== Mannosyl-oligosaccharide 1,2-alpha-mannosidase IC (MAN1C1) in Homo sapiens [Q9NR34] ==

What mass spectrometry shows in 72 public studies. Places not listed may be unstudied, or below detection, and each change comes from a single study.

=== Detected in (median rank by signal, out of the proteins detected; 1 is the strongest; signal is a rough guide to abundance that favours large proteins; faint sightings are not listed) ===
• carotid atherosclerotic plaque	#260 of 4400 (1 study)
• skull	#590 of 3300 (1 study)
• vitreous humor	#360 of 640 (1 study)
• cerebrospinal fluid	#500 of 1100 (11 studies, middle half 470 to 540)
• ovarian tumor	#1500 of 8900 (1 study)
• aqueous humor	#520 of 1100 (3 studies, 440 to 520)
• placental villi	#1300 of 3200 (1 study)
• head and neck squamous cell carcinoma tumor	#2300 of 9200 (1 study)
• colorectal tumor	#2500 of 10000 (1 study)
• urine	#1300 of 2100 (2 studies, 1100 to 1400)
• thyroid	#1300 of 2200 (1 study)
• glioblastoma	#2700 of 8300 (2 studies, 2100 to 3200)
• pancreatic islets	#2700 of 6900 (1 study)
• placenta	#1700 of 2500 (1 study)
• naive pluripotent stem cells	#2200 of 4300 (1 study)
• breast	#3000 of 7300 (1 study)
• CD4+ T cells	#3300 of 7700 (2 studies, 2800 to 3800)
• trophectoderm-like cells	#3500 of 8600 (1 study)
• placental villi (Homo sapiens with Zika virus)	#2100 of 3200 (1 study)
• TT cells	#3500 of 8100 (1 study)
• MRC-5 cells	#3000 of 5900 (1 study)
• iPSC-derived cardioids	#2800 of 4600 (1 study)
• anterior lens capsule	#3200 of 5500 (1 study)
• liver metastasis	#3800 of 7000 (1 study)
• retinal pigment epithelium	#3800 of 7100 (1 study)
• MRC-5 cells (Homo sapiens with Simian adenovirus Y25 with Severe acute respiratory syndrome coronavirus 2)	#3600 of 5900 (1 study)
• iPSC-derived cardiomyocytes	#4000 of 6500 (1 study)
• kidney cortex	#3900 of 6200 (1 study)
• NCI-H660 cells	#4900 of 9500 (1 study)
• kidney	#4200 of 6400 (1 study)
• iPSC-derived endothelial cells	#4400 of 6700 (1 study)
• pancreatic tumor	#4800 of 7600 (1 study)
• iPSC-derived macrophages	#5300 of 9100 (1 study)
• IMR-90 cells	#4800 of 7500 (1 study)
• BT-549 cells	#4800 of 7500 (1 study)

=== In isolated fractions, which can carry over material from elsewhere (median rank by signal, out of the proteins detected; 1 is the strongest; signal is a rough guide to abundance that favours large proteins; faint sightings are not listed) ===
• cerebrospinal fluid, bead-enriched fraction	#210 of 1300 (1 study)
• blood plasma, perchloric acid-soluble fraction	#150 of 660 (1 study)
• iPSC-derived astrocytes, culture medium	#390 of 3100 (1 study)
• cerebrospinal fluid, extracellular vesicles	#280 of 1300 (1 study)
• nasal epithelial cells, mucus	#780 of 4000 (1 study)
• bronchial epithelial cells, mucus	#1000 of 4000 (1 study)

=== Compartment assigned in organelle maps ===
• Golgi apparatus	MRC-5 cells, fibroblasts

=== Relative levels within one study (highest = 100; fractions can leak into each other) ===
• HCC1419 cells 100, MCF7 cells 20, MDA-MB-157 cells 19, T47D cells 12, down to SUM149PT cells 8
• KOPN-8 cells 100, MHH-CALL-2 cells 81, ALL-PO cells 64, SUP-B15 cells 57, down to 697 cells 5
• TT cells 100
• fractions of blood plasma: depleted of abundant proteins 100

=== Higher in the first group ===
• human ASC/TERT1 adipose-derived mesenchymal stem cells carrying an empty vector; osteogenic induction for 14 days vs growth medium (day 0), mock control cells: quantified only in mock day 14 (n=3)
• brain microvessels isolated from post-mortem human cortex; development group (neonates and infants) vs children and adults: 2.1x (n=10)
• NP-40-insoluble fraction of human IMR90 lung fibroblasts; replicative senescent vs proliferative: 1.5x (n=4)
• NP-40-soluble fraction of human IMR90 lung fibroblasts; replicative senescent vs proliferative: 2x (n=4)
• NP-40-soluble fraction of human IMR90 lung fibroblasts; replicative senescent vs proliferative, both ATP-supplemented: 2x (n=4)
• total lysate of human IMR90 lung fibroblasts; replicative senescent vs proliferative: 1.6x (n=4)
• proliferative early-passage human IMR90 lung fibroblasts; serum starvation (0.01% FBS, 1 day) vs complete medium: 1.6x (n=3)
• human H9 embryonic stem cell-derived induced neurons at day 20 of differentiation; ATG12 knockout vs wild type: 1.4x (n=4)
• human MCF-7 breast cancer cells FACS-sorted from 3D spheroids; co-culture with neural progenitor cells vs spheroids alone: 6x (n=4)
• human MDA-MB-231 triple-negative breast cancer cells; cisplatin-resistant vs cisplatin-sensitive: 2.4x (n=3)
• human NB1 neuroblastoma cells; ALKAL2 with lorlatinib vs ALKAL2 alone, 24 h: 1.7x (n=2)
• human NCI-H929 multiple myeloma cells; KANSL2 overexpression vs empty-vector control: 1.4x (n=4)
• human ReNcell neural stem cells differentiated into neurons; day 3 vs day 0 of neuronal induction, 2D culture: 2x (n=2)
• human ReNcell neural stem cells differentiated into neurons; day 8 vs day 0 of neuronal induction, 2D culture: 1.6x (n=2)
• human ReNcell neural stem cells differentiated into neurons; day 18 vs day 0 of neuronal induction, 2D culture: 3.5x (n=2)
• PMA-differentiated human THP-1 macrophages vs human THP-1 cells; PMA-differentiated M0 macrophages vs undifferentiated THP-1 monocytes: quantified only in M0 (n=3)

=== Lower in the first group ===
• albumin-depleted amniotic fluid from pregnant women; about 26 weeks vs about 20 weeks of gestation: 1.5x (n=7)
• embryoid bodies differentiated from human HS980 embryonic stem cells vs human HS980 embryonic stem cells; embryoid body differentiation vs undifferentiated stem cells: 1.4x (n=3)
• human induced pluripotent stem cells 201B7 vs human dermal fibroblasts HDF1388 in culture; iPSC 201B7 vs parental dermal fibroblasts: 3.5x (n=3)
• human NB1 neuroblastoma cells; ALKAL2 (24 h) vs untreated: 1.5x (n=2)
• laser-microdissected cells from formalin-fixed prostate tissue of a patient with signet ring cell carcinoma; signet ring carcinoma cells vs non-cancerous epithelial cells: 4.1x (n=3)
• human RD embryonal rhabdomyosarcoma cells; STAU1 knockdown vs control: 1.6x (n=3)
• human induced pluripotent stem cell-derived retinal pigment epithelium monolayers; 12 h after enzymatic dissociation vs undissociated monolayer: 2x (n=3)
• human induced pluripotent stem cell-derived retinal pigment epithelium monolayers; 48 h after enzymatic dissociation vs undissociated monolayer: 1.9x (n=3)
• PMA-differentiated human THP-1 macrophages; MVA infection (12 h) vs mock-infected (12 h): 1.6x (n=2)
• PMA-differentiated human THP-1 macrophages; MVA infection with cytosine arabinoside (12 h) vs mock-infected (12 h): 1.7x (n=2)
• human naive pluripotent stem cells differentiated in 2D culture toward trophectoderm; 2% DMSO vs N2B27 medium without DMSO: 2.1x
• urine of people in living kidney transplantation; recipients 4 weeks after transplantation vs donors before transplantation: 3.2x (n=23)
• tissue-engineered human veins; reconditioning with whole blood vs decellularized: 1.3x (n=15)

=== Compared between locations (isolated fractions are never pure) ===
• Homo sapiens CD4+ T cells; membrane/organelle fraction vs cytosol, resting cells: 3.5x higher (n=3)
• Homo sapiens cerebrospinal fluid; extracellular vesicles vs input CSF: 5.3x higher (n=2, technical repeats)
• Homo sapiens; islets vs exocrine tissue, non-pregnant: 7.5x higher (n=6)